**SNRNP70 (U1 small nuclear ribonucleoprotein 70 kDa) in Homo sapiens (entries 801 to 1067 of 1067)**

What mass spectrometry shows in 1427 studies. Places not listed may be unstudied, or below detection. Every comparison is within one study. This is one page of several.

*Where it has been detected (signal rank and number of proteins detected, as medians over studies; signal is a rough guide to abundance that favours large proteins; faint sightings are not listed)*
• middle temporal gyrus	#2100 of 3200 (1 study)
• jejunal enterocytes	#3000 of 6200 (1 study)
• white matter	#2800 of 5200 (2 studies, 2200 to 3300)
• soleus muscle	#2600 of 4700 (2 studies, 1700 to 3500)
• frontal cortex	#2500 of 4100 (3 studies, 1000 to 2800)
• jejunal mucosa	#3300 of 6400 (1 study)
• parietal cortex	#2500 of 3700 (1 study)
• 2-cell embryo	#4000 of 6100 (1 study)
• HFFF-TERT fibroblasts (Homo sapiens with human cytomegalovirus)	#4000 of 5800 (1 study)

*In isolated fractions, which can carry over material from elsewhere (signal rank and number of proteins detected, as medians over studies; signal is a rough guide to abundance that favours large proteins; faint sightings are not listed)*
• HEK293F cells, nucleus	#69 of 5100 (1 study)
• HEK293 cells, exported nanoparticle-condensate complexes	#50 of 2500 (1 study)
• Huh7 cells, nucleus	#71 of 4200 (1 study)
• HEK293 cells, chromatin	#87 of 4500 (1 study)
• HAP1 cells, nucleus	#74 of 2400 (1 study)
• REH cells, nucleus	#57 of 1400 (1 study)
• MDA-MB-231 cells, nucleus	#120 of 4600 (1 study)
• Jurkat cells, nucleus	#84 of 1900 (1 study)
• naive pluripotent stem cells, chromatin	#150 of 5600 (1 study)
• U2OS cells, chromatin	#130 of 3600 (2 studies, 26 to 230)
• BEAS-2B cells, nucleus	#130 of 3600 (1 study)
• SupT1 cells, virions (Homo sapiens with Human immunodeficiency virus 1)	#43 of 370 (1 study)
• KU812 cells, RNA-binding proteome	#84 of 1400 (1 study)
• KBM-7 cells, chromatin	#130 of 3200 (1 study)
• SU-DHL-5 cells, chromatin	#130 of 3400 (1 study)
• SH-SY5Y cells, cell surface	#110 of 2300 (1 study)
• U2OS cells, nucleus	#120 of 2300 (2 studies, 65 to 170)
• frontal cortex, sarkosyl-insoluble fraction	#110 of 2100 (1 study)
• virions (Zaire ebolavirus with Homo sapiens)	#150 of 3300 (1 study)
• HEK293 cells, nucleus	#100 of 1200 (1 study)
• fibroblasts, nucleus (Homo sapiens with Murine respirovirus)	#240 of 6600 (1 study)
• HEK293 cells, polysome fractions 11-20	#140 of 2300 (1 study)
• ASC52telo cells, extracellular vesicles	#190 of 3700 (1 study)
• HD-MB03 cells, nucleus	#150 of 2200 (1 study)
• fibroblasts, nucleus	#290 of 6600 (1 study)
• HEK293 cells, Sarkosyl-soluble fraction	#220 of 3300 (1 study)
• H1299 cells, nuclear inclusions	#220 of 3300 (1 study)
• foreskin fibroblasts, nucleus	#310 of 4500 (1 study)
• HEK293 cells, nucleoplasm	#290 of 3700 (2 studies, 240 to 340)
• HEK293T cells, microsomes	#400 of 6400 (1 study)
• colorectal cancer cell lines, culture medium	#320 of 4100 (1 study)
• AC16 cells, extracellular vesicles	#230 of 2000 (1 study)
• U2OS cells, SDS-insoluble fraction	#170 of 1000 (1 study)
• K562 cells, extracellular vesicles	#230 of 1700 (2 studies, 76 to 380)
• UM-UC-3 cells, extracellular matrix	#140 of 650 (1 study)
• HCT116 cells, nucleus	#310 of 3100 (4 studies, 89 to 820)
• K562 cells, NP-40-soluble fraction	#410 of 5400 (1 study)
• HEK293 cells, polysome fractions 9-10	#300 of 2900 (1 study)
• kidney organoids, cellular fraction	#370 of 4100 (1 study)
• T-47D cells, extracellular vesicles	#150 of 690 (1 study)
• A549 cells, nucleus	#230 of 1500 (1 study)
• HCT116 cells, cytoplasm	#340 of 3200 (1 study)
• BLaER1 cells, chromatin	#430 of 4800 (1 study)
• fetal cortex cerebroids, cellular CHAPS-soluble fraction	#330 of 2700 (1 study)
• U2OS cells, microtubule-enriched residue	#350 of 2800 (1 study)
• lung cancer cell lines, culture medium	#430 of 4100 (1 study)
• MCF7 cells, nucleus	#210 of 980 (1 study)
• cancer-associated fibroblasts, culture medium	#440 of 4100 (1 study)
• kidney organoids, extracellular matrix	#410 of 3500 (1 study)
• HEK293F cells, sucrose cushion pellet	#320 of 2000 (1 study)
• KG-1a cells, SMA-resistant membranes	#370 of 2700 (1 study)
• pancreatic cancer cell lines, culture medium	#470 of 4100 (1 study)
• HL-60 cells, nucleus	#290 of 1600 (2 studies, 190 to 400)
• AGS cells, extracellular vesicles	#280 of 1400 (1 study)
• T128 cells, cell surface	#390 of 2800 (1 study)
• MCF-7 cells, extracellular vesicles	#370 of 2400 (2 studies, 260 to 480)
• NCI-H358 tumoroids, extracellular matrix extract	#400 of 2500 (1 study)
• HEK293T cells, gel filtration complex fractions	#320 of 1500 (1 study)
• fetal cortex cerebroids, soluble ECM fraction	#430 of 2800 (1 study)
• cerebral cortex, microvessels	#650 of 6100 (1 study)
• NGP cells, plasma membrane	#630 of 5500 (1 study)
• rhabdomyosarcoma cells, membranes	#570 of 4500 (1 study)
• Huh7 cells, polysomes	#290 of 1100 (1 study)
• AGS cells, extracellular vesicles (Homo sapiens with Helicobacter pylori)	#340 of 1600 (1 study)
• HEK293 cells, mitochondria	#740 of 7000 (2 studies, 230 to 1200)
• myeloma plasma cells, cell surface	#400 of 2000 (1 study)
• stomach, ultrafiltrate below 10 kDa	#370 of 1700 (1 study)
• MIA PaCa-2 cells, culture medium	#460 of 2500 (1 study)
• 1411H cells, culture medium	#290 of 990 (1 study)
• Huh7 cells, cytoplasm	#700 of 5700 (1 study)
• RPE1 cells, chromatin	#640 of 4600 (1 study)
• brain microvessels, microvessels	#380 of 1600 (1 study)
• HCT116 cells, mitochondria	#490 of 2700 (1 study)
• ARH-77 cells, cell surface	#480 of 2500 (1 study)
• HEK293T cells, FUS droplets	#470 of 2400 (1 study)
• RS4;11 cells, cell surface	#500 of 2600 (1 study)
• neuroblastoma tumoroids, culture medium	#340 of 1200 (1 study)
• OE21 cells, culture medium	#340 of 1200 (1 study)
• HCT116 cells, culture medium	#480 of 2400 (1 study)
• BxPC-3 cells, culture medium	#500 of 2600 (1 study)
• NCI-H2081 cells, culture medium	#380 of 1400 (1 study)
• HCC4018 cells, culture medium	#380 of 1500 (1 study)
• PC-3 cells, extracellular vesicles	#600 of 3600 (1 study)
• SK-OV-3 cells, extracellular vesicles	#350 of 1200 (1 study)
• KM12L4a cells, culture medium	#540 of 2700 (1 study)
• foreskin fibroblasts, cytoplasm	#820 of 5900 (1 study)
• EBV B lymphoblastoid cells, cell surface	#560 of 2700 (1 study)
• RPMI 8226 cells, cell surface	#610 of 2900 (2 studies, 550 to 670)
• IMR-90 cells, soluble fraction	#960 of 7100 (1 study)
• engineered vascular tissue, ECM-enriched extract (guanidine)	#1000 of 7800 (1 study)
• MEG-01 cells, secretome	#560 of 2300 (1 study)
• HEK293 cells, cytosol	#700 of 3500 (1 study)
• MDA-MB-231 cells, membranes	#790 of 4300 (1 study)
• AMO-1 cells, cell surface	#630 of 2600 (3 studies, 460 to 640)
• liver, low-speed pellet	#750 of 3600 (1 study)
• L363 cells, cell surface	#680 of 3000 (1 study)
• pancreatic ductal adenocarcinoma cells, secretome	#710 of 3100 (1 study)
• HCT116 cells, membranes	#720 of 3100 (2 studies, 320 to 1100)
• COLO 205 cells, culture medium	#610 of 2200 (1 study)
• BEL-1 cells, cell surface	#630 of 2300 (1 study)
• HNSCC cell lines, culture medium	#720 of 3000 (1 study)
• SUP-B15 cells, cell surface	#630 of 2300 (1 study)
• BV-173 cells, cell surface	#660 of 2500 (1 study)
• HEK293T cells, extracellular vesicles	#630 of 2100 (3 studies, 380 to 640)
• HEK293F cells, microsomes	#810 of 3500 (1 study)
• REH cells, cell surface	#660 of 2300 (1 study)
• MIA PaCa-2 cells, membranes	#670 of 2300 (1 study)
• HEK293F cells, cytoplasm	#1100 of 5700 (1 study)
• Jurkat cells, extracellular vesicles	#910 of 4100 (2 studies, 640 to 1200)
• engineered vascular tissue, soluble extract	#1300 of 8100 (1 study)
• colorectal cancer organoids, culture medium	#950 of 3700 (1 study)
• LAPC-4 cells, extracellular vesicles	#1200 of 5600 (1 study)
• MDA-MB-231 cells, cytosol	#1000 of 4200 (1 study)
• IMR-90 cells, insoluble fraction	#1400 of 7300 (1 study)
• 16HBE14o- cells, microvesicles	#1000 of 3800 (1 study)
• PNT2 cells, membranes	#890 of 3000 (1 study)
• iPSC-derived astrocytes, extracellular vesicles (Homo sapiens with JC polyomavirus)	#980 of 3600 (1 study)
• vascular smooth muscle cells, extracellular vesicles	#1100 of 3900 (1 study)
• LNCaP cells, extracellular vesicles	#1100 of 3800 (1 study)
• HEK293 cells, soluble fraction	#1100 of 4300 (1 study)
• LS1034 cells, culture medium	#1300 of 5700 (1 study)
• HBEC34-KT cells, culture medium	#1300 of 5000 (1 study)
• IMR-5 cells, plasma membrane	#1300 of 4500 (1 study)
• A549 cells, early endosomes (Homo sapiens with Influenza A virus)	#1800 of 7400 (1 study)
• angular gyrus, sarkosyl-insoluble fraction	#2000 of 7500 (1 study)

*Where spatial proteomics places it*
• nucleus	U2OS cells, NCI-H1568 cells, NCI-H1975 cells, NCI-H2009 cells, NCI-H727 cells, HEK293 cells, SGBS adipocytes, SGBS preadipocytes, THP-1 cells, iNeurons, HCT116 cells, CFBE41o- cells

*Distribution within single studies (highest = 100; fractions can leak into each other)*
• embryoid bodies 100, induced pluripotent stem cells 78, foreskin fibroblasts 53
• HEL92.1.7 cells 100, SET-2 cells 90, MV4-11 cells 80, KG-1a cells 79, down to HL-60 cells 44
• MIA PaCa-2 cells 100, PL45 cells 63, AsPC-1 cells 62, Hs 766T cells 48
• PNT2 cells membranes 100, SK-BR-3 cells membranes 89, Caco-2 cells membranes 18
• induced pluripotent stem cells 100, iPSC-derived endothelial cells 34, HUVEC 25
• fractions of trophectoderm stem cells: whole 100, nanovesicles 80
• Panc 10.05 cells 100, PANC-1 cells 71, MIA PaCa-2 cells 62, HPAC cells 60, down to AsPC-1 cells 47
• NCI-H23 cells culture medium 100, NCI-H1437 cells culture medium 49, NCI-H1975 cells culture medium 47
• astrocytes membranes 100, GIN28 cells membranes 43, GIN8 cells membranes 37, GIN31 cells membranes 22
• PANC-1 cells 100, PANC-1 and stellate cell co-culture 77, pancreatic stellate cells 19
• PANC-1 cells 100, PANC-1 and stellate cell co-culture 83, pancreatic stellate cells 46
• fractions of neural stem cells: nucleus 100, whole 22, cytosol 17
• fractions of HEK293T cells: whole 100, microsomes 94, REEP5-positive ER membrane vesicles 48
• fractions of HEK293T cells: microsomes 100, whole 72, SEC61b-positive ER membrane vesicles 55
• fractions of MDA-MB-231 cells: small extracellular vesicles 100, large extracellular vesicles 54, blebbisomes 54, motile vesicles 22

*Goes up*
• Alzheimer's disease vs age-matched controls, in angular gyrus of human brain, sarkosyl-insoluble fraction: 1.8x (n=44)
• HIV-1 and SARS-CoV-2 co-infection vs mock, in primary human brain astrocytes cultured from healthy cortical tissue: 1.6x (n=3)
• Alzheimer's disease vs control, in sarkosyl-insoluble protein fraction from postmortem human brain: 14x (n=10)
• triple-negative breast tumor vs matched adjacent non-tumor tissue, in surgically resected breast tissue from patients with triple-negative breast cancer: 1.6x (n=9)
• asymptomatic Alzheimer's disease vs healthy control, in detergent-insoluble fraction of dorsolateral prefrontal cortex from human post-mortem brain: 2.7x (n=8)
• Alzheimer's disease vs healthy control, in detergent-insoluble fraction of dorsolateral prefrontal cortex from human post-mortem brain: 8.9x (n=12)
• neoplastic parenchyma vs histologically healthy acinar parenchyma, in microdissected parenchymal regions of pancreas from pancreatic ductal adenocarcinoma patients: 1.5x (n=9)
• poliovirus (4 h) vs mock, in polysomes isolated from human Huh7 cells: 3.3x (n=3)
• iPSC 201B7 vs parental dermal fibroblasts, in human induced pluripotent stem cells 201B7 vs human dermal fibroblasts HDF1388 in culture: 2.1x (n=3)
• aneurysm tissue without thrombus vs control aorta, in infrarenal abdominal aorta tissue from human adults: 2.8x (n=5)
• JC polyomavirus infection (day 14) vs mock infection, in small extracellular vesicles from the supernatant of human iPSC-derived astrocytes: 5.5x (n=4)
• JC polyomavirus infection (day 21) vs mock infection, in small extracellular vesicles from the supernatant of human iPSC-derived astrocytes: 9.8x (n=4)
• JC polyomavirus infection (day 28) vs mock infection, in small extracellular vesicles from the supernatant of human iPSC-derived astrocytes: 13x (n=4)
• day 7 of differentiation vs day 0 iPSCs, in human Ff-I01 iPSCs differentiated into hepatocyte-like cells in 2D culture: 1.5x (n=3)
• day 9 of differentiation vs day 0 iPSCs, in human Ff-I01 iPSCs differentiated into hepatocyte-like cells in 2D culture: 1.3x (n=3)
• activation for 6 h vs unstimulated, in human Jurkat T cells: 1.5x (n=3)
• polyomavirus BK nephropathy vs stable graft function control, in formalin-fixed paraffin-embedded kidney transplant biopsies from patients: quantified only in BK nephropathy (n=5, technical repeats)
• hepatocellular carcinoma tumor vs adjacent non-tumor tissue, in liver tissue from patients with hepatocellular carcinoma: 1.6x (n=124)
• lymphocyte-rich hepatocellular carcinoma vs adjacent normal tissue, in formalin-fixed paraffin-embedded liver tissue from patients with hepatocellular carcinoma: 1.6x (n=13)
• PMA (96 h) vs untreated, in human MO3.13 oligodendroglial cell line: 1.5x (n=3)
• 100 nM crenolanib vs DMSO control, in extracellular vesicles secreted by human MOLM-14 acute myeloid leukemia cells: 1.3x (n=3)
• 10 nM crenolanib plus 50 nM HPI-1 vs DMSO control, in extracellular vesicles secreted by human MOLM-14 acute myeloid leukemia cells: 1.3x (n=3)
• acinar cell carcinoma vs normal, in formalin-fixed paraffin-embedded pancreas tissue from people: 2x (n=9)
• pancreatoblastoma vs normal, in formalin-fixed paraffin-embedded pancreas tissue from people: 2.8x (n=9)
• 48 h after enzymatic dissociation vs undissociated monolayer, in human induced pluripotent stem cell-derived retinal pigment epithelium monolayers: 1.3x (n=3)
• synovial sarcoma vs undifferentiated pleomorphic sarcoma, in formalin-fixed paraffin-embedded soft tissue sarcoma tumours from patients: 2.4x (n=8)
• FB23-2 (8 µM, 24 h) vs DMSO, in patient-derived SU-DIPGXIII diffuse midline glioma cells: 1.8x (n=3)
• oxaliplatin vs untreated, both with scramble siRNA, in human SW620 colorectal cancer cells: 4.6x (n=3)
• oxaliplatin vs untreated, both with OGT knockdown, in human SW620 colorectal cancer cells: 2.6x (n=3)
• TNF plus cycloheximide (24 h) vs before treatment, in culture supernatant of human THP-1 cells: 2.6x (n=4)
• TNF plus Smac mimetic plus IDN-6556 (7 h) vs untreated, in culture supernatant of human U937 cells: 2.3x (n=4)

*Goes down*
• actinomycin D + nutlin-3a vs untreated, in human A549 lung carcinoma cells (lysate): 1.6x (n=3)
• bleomycin (60 ug/mL, 72 h) vs DMSO control, in human A549 lung adenocarcinoma cells: 1.7x (n=5)
• paraquat (100 µM, 24 h) vs untreated, in primary human brain microvascular endothelial cells: 1.8x (n=3)
• neurons vs neural progenitor cells, in cortical neurons differentiated from human induced pluripotent stem cells vs neural progenitor cells differentiated from human induced pluripotent stem cells: 1.6x (n=6)
• cortical organoids (BrainPhys medium) vs undifferentiated iPSCs, in 10-week cortical organoids differentiated from human induced pluripotent stem cells vs human induced pluripotent stem cells (UCLiOO017-A-1 line): 2.2x (n=3)
• 90 days of differentiation vs undifferentiated stem cells, in human neocortex-derived neuroepithelial stem cell cultures: 1.6x (n=3)
• MVO26630 (AEP inhibitor, 24 h) vs untreated, in human HEK293 cells: 1.5x (n=3)
• POMGNT1 knockout vs wild type, in human HEK293T cells: 2.6x (n=5)
• day 12 of HC3X differentiation vs day 0 undifferentiated, in human induced pluripotent stem cells undergoing hepatogenic differentiation: 2.3x (n=4)
• day 20 of HC3X differentiation vs day 0 undifferentiated, in human induced pluripotent stem cells undergoing hepatogenic differentiation: 2.2x (n=4)
• ionizing radiation-induced senescence vs proliferating cells, in human hTERT RPE-1 retinal pigment epithelial cells: 1.9x (n=4)
• Ngn2-induced neurons (18 days) vs hiPSCs, in human hiPSC-derived Ngn2-induced neurons vs human hiPSCs: 1.5x (n=2)
• day 40 neurons vs undifferentiated iPSCs, in human iPSC-derived NGN2-induced glial-free excitatory neurons (igNeurons) differentiated from iPSCs: 3.4x (n=3)
• day 7 of neuronal induction vs undifferentiated iPSCs, in human iPSC-derived cells carrying doxycycline-inducible NGN2, cultured feeder-free: 1.9x (n=3)
• day 14 of neuronal induction vs undifferentiated iPSCs, in human iPSC-derived cells carrying doxycycline-inducible NGN2, cultured feeder-free: 2.1x (n=3)
• day 60 vs day 5 of maturation, cTnC D65A mutant, in human iPSC-derived cardiomyocytes: 10x (n=3)
• iPSC-derived endothelial cells (day 21) vs undifferentiated iPSCs, in human iPSC-derived endothelial cells vs human induced pluripotent stem cells: 2.6x (n=3)
• day 17 of differentiation vs day 0, in human induced pluripotent stem cells differentiated into keratinocytes in culture: 1.6x (n=5)
• day 21 of differentiation vs day 0 iPSCs, in human Ff-I01 iPSCs differentiated into hepatocyte-like cells in 2D culture: 1.7x (n=3)
• apical-out suspension culture vs Matrigel culture, both in differentiation medium for 6 days, in human jejunal enteroids derived from adult stem cells: 2.5x (n=4)
• MYLIP knockdown vs non-targeting control, in lysosomes isolated by Lyso-IP from human K562 CRISPRi cells (total lysosomal extract): 1.8x (n=3)
• ATP6V1E1 knockdown vs non-targeting control, in lysosomes isolated by Lyso-IP from human K562 CRISPRi cells (total lysosomal extract): 2.6x (n=3)
• CL1-5 cell line vs CL1-0 cell line, in membrane proteins from human lung adenocarcinoma cell lines: 2.2x (n=3)
• palbociclib (7 days) vs DMSO, in serum-containing medium, in human MDA-MB-231 breast cancer cells: 1.6x (n=2)
• palbociclib (7 days) vs DMSO, serum-free medium for the last 24 h, in human MDA-MB-231 breast cancer cells: 1.5x (n=3)
• differentiation time point 10 vs time point 1, in human iPSC-derived patterned motor neurons: 2.3x (n=2)
• wheldone (1 µM, 24 h) vs DMSO, in human OV231 ovarian cancer cells: 1.6x (n=3)
• wheldone (1 µM, 24 h) vs DMSO, in human OVCAR3 ovarian cancer cells: 1.5x (n=3)
• PC3 prostate cancer cells vs benign RWPE-1 cells, both in MEM, in human PC3 prostate cancer cells vs human RWPE-1 benign prostate epithelial cells: 1.6x (n=3)
• day 18 vs day 0 of neuronal induction, 2D culture, in human ReNcell neural stem cells differentiated into neurons: 1.6x (n=2)
• day 18 vs day 0 of neuronal induction, 3D culture, in human ReNcell neural stem cells differentiated into neurons: 2x (n=2)
• 2 days after wounding vs 1 day after wounding, in full-thickness skin biopsies from leg wounds of healthy older adults: 1.3x (n=14)
• aging vs control, in human WI-38 fibroblast cells: 2x

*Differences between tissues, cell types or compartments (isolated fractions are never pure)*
• nucleus vs cytosol, resting cells, in Homo sapiens CD4+ T cells: 4.7x higher (n=3)
• nucleus vs cytoplasm in mock-infected cells, in Homo sapiens cultured cells: 42x higher (n=4)
• embryonic stem cells vs foreskin fibroblasts, in Homo sapiens: 1.8x higher (n=3)
• fibroblastic foci vs IPF alveoli, in laser-capture microdissected formalin-fixed lung tissue from humans: 1.9x lower (n=12)
• fibroblasts vs iPSCs, in Homo sapiens: 1.5x lower (n=3)
• foreskin fibroblasts vs H9 embryonic stem cells, in Homo sapiens: 1.5x lower (n=3)
• foreskin fibroblasts vs HS980 embryonic stem cells, in Homo sapiens: 1.5x lower (n=3)
• nuclear vs cytoplasmic fraction, mock-infected, in Homo sapiens foreskin fibroblasts: 3.7x higher (n=3)
• nuclear fraction vs cytoplasmic fraction, in Homo sapiens HEK293F cells: 22x higher (n=4)
• microsomes vs cell lysate, in human HEK293T cells expressing cleavable epitope-tagged SEC61b: 1.3x higher (n=3)
• HUVECs vs iPSCs, in Homo sapiens: 3.4x lower (n=3)
• neurites vs somata, wild-type ZNF804A, in Homo sapiens iPSC-derived cortical neurons: 2.4x lower (n=5)
• CD44-negative GLAST-negative oligodendrocyte-like cells vs CD44-positive GLAST-positive astrocyte-like cells, in sorted cells of the IDH1-mutant astrocytoma-derived line LGG275 after growth factor withdrawal: 1.7x higher (n=3)
• MoVes vs small EVs, in extracellular vesicles from human MDA-MB-231 breast cancer cells: 4.5x lower (n=3)
• nucleus vs whole cell input, in human neural stem cells: 4.3x higher (n=4)
• nucleus vs cytosol, in human neural stem cells: 5.9x higher (n=4)
• stroma vs tumor epithelium, in Homo sapiens: 3.1x lower (n=15)
• small extracellular vesicles vs cell lysate, in human SW480 colorectal cancer cells: quantified only in SW480 lysate (n=3)

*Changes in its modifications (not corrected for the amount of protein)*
• S211 phosphorylation (P08621): 30 min anti-IgM stimulation vs unstimulated, both with DMSO solvent, in human BL-2 Burkitt lymphoma cells: 2x lower (n=2)
• S226 phosphorylation (P08621): CT45 siRNA vs control siRNA, untreated, in human 59M ovarian cancer cells: 1.5x lower (n=4)
• S226 phosphorylation (P08621): CT45 siRNA vs control siRNA, carboplatin, in human 59M ovarian cancer cells: 1.6x lower (n=4)
• S226 phosphorylation (P08621): 30 min anti-IgM stimulation vs unstimulated, both with DMSO solvent, in human BL-2 Burkitt lymphoma cells: 1.3x lower (n=2)
• S226 phosphorylation (P08621): Salmonella infection (30 min) vs uninfected, in human HCT116 cells: 1.6x lower (n=3)
• S226 phosphorylation (P08621): Salmonella infection (2 h) vs uninfected, in human HCT116 cells: 1.6x lower (n=3)
• S226 phosphorylation (P08621): DYRK1B-SFB overexpression (doxycycline, 36 h) vs DYRK1B control line, in human RPE1 epithelial cells: 1.9x higher (n=2)
• S226 phosphorylation (P08621): DYRK1A(WT)-SFB overexpression vs parental, in human RPE-1 retinal pigment epithelial cells: 1.7x higher (n=4)
• S226 phosphorylation (P08621): kinase-dead DYRK1A(K188R)-SFB vs wild-type DYRK1A-SFB overexpression, in human RPE-1 retinal pigment epithelial cells: 1.7x lower (n=4)
• S226 phosphorylation (P08621): differentiated adipocytes (solvent) vs preadipocytes, in differentiated human SGBS adipocytes at day 12 vs human SGBS preadipocytes: 2.6x lower (n=4)
• S266 phosphorylation (P08621): vvDD-IL2 vaccinia virus infection vs mock, in human PANC-1 pancreatic carcinoma cells: 1.6x higher (n=4)
• S268 phosphorylation (P08621): activation for 6 h vs unstimulated, in human Jurkat T cells: 4x lower (n=3)
• S268 phosphorylation (P08621): PIM3 overexpression vs control, in human liver cancer cells: 48x lower (n=3)
• S277 phosphorylation (P08621): vvDD-IL2 vaccinia virus infection vs mock, in human PANC-1 pancreatic carcinoma cells: 2.4x higher (n=4)
• S281 phosphorylation (P08621): vvDD-IL2 vaccinia virus infection vs mock, in human PANC-1 pancreatic carcinoma cells: 2.3x higher (n=4)
• S320 phosphorylation (P08621): okadaic acid vs untreated, in human retinal pigment epithelial cells: 1.6x higher (n=3)
• S320 phosphorylation (P08621): DYRK1A(WT)-SFB overexpression vs parental, in human RPE-1 retinal pigment epithelial cells: 1.5x lower (n=4)
• S320 phosphorylation (P08621): differentiated adipocytes (solvent) vs preadipocytes, in differentiated human SGBS adipocytes at day 12 vs human SGBS preadipocytes: 3x lower (n=4)
• S320 phosphorylation (P08621): LB-100 (4 µM, 12 h) vs untreated, in human SW-480 colorectal adenocarcinoma cells: 1.7x lower (n=4)
• S320 phosphorylation (P08621): hypertonic shock for 5 min vs untreated control, in human WTC11 induced pluripotent stem cells in pluripotency medium: 5.6x lower (n=4)
• S410 phosphorylation (P08621): HBSS starvation (1 h) vs fed DMEM, in human A549 cells: 1.7x higher (n=6)
• S410 phosphorylation (P08621): monkeypox virus infection (24 h) vs mock, in human foreskin fibroblast HFF-1 cells: 1.9x higher (n=5)
• S410 phosphorylation (P08621): cisplatin for 24 h vs untreated, V5-CT45 cells, in human OVCAR5 ovarian cancer cells: 2.2x higher (n=4)
• S410 phosphorylation (P08621): kinase-dead DYRK1A(K188R)-SFB vs wild-type DYRK1A-SFB overexpression, in human RPE-1 retinal pigment epithelial cells: 2.7x higher (n=4)
• S410 phosphorylation (P08621): 2 µM rosiglitazone vs solvent control, in differentiated human SGBS adipocytes at day 12: quantified only in rosiglitazone (n=4)
• S410 phosphorylation (P08621): SCF (30 min) vs untreated, in human skin-derived mast cells cultured from skin: 1.9x lower (n=3)
• S410 phosphorylation (P08621): SCF (30 min) vs untreated, in human skin-derived mast cells cultured from foreskin tissue: 1.9x lower (n=3)
• S410 phosphorylation (P08621): 10 µM L41 (72 h) vs untreated, in human U251 glioblastoma cells: 2.7x higher (n=4)
• Y136 phosphotyrosine (P08621): BTK L528W vs wild-type BTK, both DMSO-treated, in human TMD8 lymphoma cells expressing BTK: 1.5x lower (n=2)
• Y136 phosphotyrosine (P08621): pirtobrutinib vs DMSO in wild-type BTK cells, in human TMD8 lymphoma cells expressing BTK: 1.5x lower (n=2)
• Y136 phosphotyrosine (P08621): pirtobrutinib vs DMSO in BTK L528W cells, in human TMD8 lymphoma cells expressing BTK: 2x lower (n=3)
• Y219 phosphorylation (P08621): 10% serum (10 min) vs untreated, in human ML-1 cells: 2.2x higher (n=4)
• Y219 phosphotyrosine (P08621): BTK L528W vs wild-type BTK, both DMSO-treated, in human TMD8 lymphoma cells expressing BTK: 1.6x lower (n=2)
• Y219 phosphotyrosine (P08621): pirtobrutinib vs DMSO in wild-type BTK cells, in human TMD8 lymphoma cells expressing BTK: 2.2x lower (n=2)
• Y38 phosphotyrosine (P08621): BTK L528W vs wild-type BTK, both DMSO-treated, in human TMD8 lymphoma cells expressing BTK: 2x lower (n=2)